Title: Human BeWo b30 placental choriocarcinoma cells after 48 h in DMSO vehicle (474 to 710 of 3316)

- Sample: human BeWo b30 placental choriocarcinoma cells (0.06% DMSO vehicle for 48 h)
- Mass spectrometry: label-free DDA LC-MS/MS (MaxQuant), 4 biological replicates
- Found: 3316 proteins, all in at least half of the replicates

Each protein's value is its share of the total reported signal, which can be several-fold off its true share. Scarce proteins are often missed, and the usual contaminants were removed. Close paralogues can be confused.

OS9: 0.032%; PKM: 0.032%; VDAC2: 0.032%; YAP1: 0.032%; SYNPO: 0.032%; SMARCC1: 0.032%; HSPH1: 0.032%; PSMD11: 0.032%; ENOPH1: 0.031%; ZC3H15: 0.031%; PXN: 0.031%; SRSF5: 0.031%; RANBP2: 0.031%; VAPA: 0.031%.
DNMT1: 0.031%; APRT: 0.031%; HPRT1: 0.031%; SNRPC: 0.031%; SEPTIN2: 0.031%; MIF: 0.031%; NUP153: 0.031%; TOMM70: 0.03%; EIF2S2: 0.03%; HMOX1: 0.03%; MDH1: 0.03%; ATP1A1: 0.03%; HMOX2: 0.03%; OTUB1: 0.03%.
UBA1: 0.03%; EWSR1: 0.03%; ANXA11: 0.03%; DDX1: 0.03%; NDUFA8: 0.03%; SEPHS1: 0.03%; MESD: 0.029%; HSP90AB2P: 0.029%; ACTC1: 0.029%; NONO: 0.029%; NUDT5: 0.029%; ETFA: 0.029%; PAFAH1B3: 0.029%; MPHOSPH10: 0.029%.
RPS3A: 0.029%; CTSC: 0.029%; TPD52: 0.029%; ECHS1: 0.029%; ALDH7A1: 0.029%; EMD: 0.029%; PCNP: 0.029%; RBM39: 0.029%; FNBP1L: 0.028%; CHERP: 0.028%; MARCKSL1: 0.028%; VAPB: 0.028%; TJP2: 0.028%; ZNF326: 0.028%.
SWAP70: 0.028%; AGFG1: 0.028%; SLIRP: 0.028%; ZNF207: 0.027%; TOMM34: 0.027%; CHMP4B: 0.027%; GNS: 0.027%; SRSF6: 0.027%; SNX3: 0.027%; CLTB: 0.027%; GLOD4: 0.027%; PTMS: 0.027%; NDUFV2: 0.027%; USP14: 0.027%.
SAE1: 0.026%; DCTPP1: 0.026%; AK2: 0.026%; CCDC47: 0.026%; PYCR1: 0.026%; UBE2T: 0.026%; YBX3: 0.026%; TRMT112: 0.026%; TAGLN: 0.026%; TALDO1: 0.026%; DNAJA2: 0.026%; SEPTIN9: 0.026%; RAB7A: 0.026%; P4HA1: 0.026%.
CCT8: 0.026%; DHX9: 0.026%; PTGES3: 0.026%; YWHAQ: 0.026%; SUGT1: 0.026%; TUBB6: 0.026%; SNRPG: 0.025%; AK1: 0.025%; DAG1: 0.025%; CIAPIN1: 0.025%; NOP2: 0.025%; RANGAP1: 0.025%; ATIC: 0.025%; UBTF: 0.025%.
RPRD1B: 0.025%; SMAP: 0.025%; OSTF1: 0.025%; ATP5F1D: 0.025%; PSMD4: 0.025%; SNRPD2: 0.025%; PSMD13: 0.025%; CCDC12: 0.025%; LARP1: 0.024%; DDX46: 0.024%; NFU1: 0.024%; SNRPD3: 0.024%; PCBP2: 0.024%; MPZL1: 0.024%.
PDHB: 0.024%; AARS1: 0.024%; PABPN1: 0.024%; KANK4: 0.024%; ENSA: 0.024%; BOLA2: 0.024%; PYM1: 0.024%; FIP1L1: 0.024%; PALLD: 0.024%; PAXX: 0.024%; DNM1L: 0.023%; HCFC1: 0.023%; GATD3: 0.023%; HMGCS1: 0.023%.
EDF1: 0.023%; CBX5: 0.023%; RPA3: 0.023%; TFAM: 0.023%; SRI: 0.023%; NUP50: 0.023%; RPL22: 0.023%; SNAP23: 0.023%; HMGN1: 0.023%; MRPL50: 0.023%; AIMP1: 0.023%; MCM4: 0.023%; TAF15: 0.023%; FAM98B: 0.023%.
STX12: 0.023%; HDGFL2: 0.023%; ARHGDIA: 0.022%; ZCCHC8: 0.022%; PSIP1: 0.022%; STMN2: 0.022%; UBE2H: 0.022%; SCP2: 0.022%; APEX1: 0.022%; NAMPT: 0.022%; RAB11FIP1: 0.022%; IMMT: 0.022%; LAMTOR5: 0.022%; PRDX4: 0.022%.
UQCRB: 0.022%; ACTR3: 0.021%; ECI1: 0.021%; EIF6: 0.021%; AHCTF1: 0.021%; GNG12: 0.021%; ARPC5: 0.021%; EPS15: 0.021%; GATAD2A: 0.021%; YARS1: 0.021%; MCM3: 0.021%; CTDP1: 0.021%; PFDN1: 0.021%; SUMO1: 0.021%.
TTC1: 0.021%; GM2A: 0.021%; UBXN1: 0.021%; CSRP1: 0.021%; PFAS: 0.021%; PGP: 0.021%; GRPEL1: 0.021%; NDUFS6: 0.021%; EBNA1BP2: 0.021%; PQBP1: 0.021%; AATF: 0.021%; ELOB: 0.021%; PEX19: 0.021%; WBP11: 0.021%.
VBP1: 0.021%; SMARCE1: 0.02%; CAPNS1: 0.02%; GRHPR: 0.02%; TNKS1BP1: 0.02%; RPS10: 0.02%; EEF1G: 0.02%; MCRIP1: 0.02%; GOT1: 0.02%; RPS15: 0.02%; NLRP2: 0.02%; ELOC: 0.02%; BAG2: 0.02%; NDUFA5: 0.02%.
TXLNA: 0.02%; PDCD6IP: 0.02%; MRPL54: 0.02%; KIF5B: 0.02%; EFHD2: 0.02%; TJP1: 0.02%; NDUFA4: 0.02%; MYCBP: 0.019%; FASN: 0.019%; GIGYF2: 0.019%; TUBB2B: 0.019%; SF3B4: 0.019%; ELAVL1: 0.019%; DTYMK: 0.019%.
DBNL: 0.019%; LYPLA2: 0.019%; COA7: 0.019%; SAP18: 0.019%; ZC3H14: 0.019%; TFG: 0.019%; PLEKHA6: 0.019%; PAWR: 0.018%; CZIB: 0.018%; TOMM5: 0.018%; SARS1: 0.018%; S100A13: 0.018%; PSMB1: 0.018%; PSMA1: 0.018%.
HEXIM1: 0.018%; DDRGK1: 0.018%; PBXIP1: 0.018%; SH3GLB2: 0.018%; PTRHD1: 0.018%; VPS4B: 0.018%; NUCB2: 0.018%; SERPINB9: 0.018%; XRCC6: 0.018%; GLDC: 0.018%; GON7: 0.018%; ZPR1: 0.018%; UBE2C: 0.018%.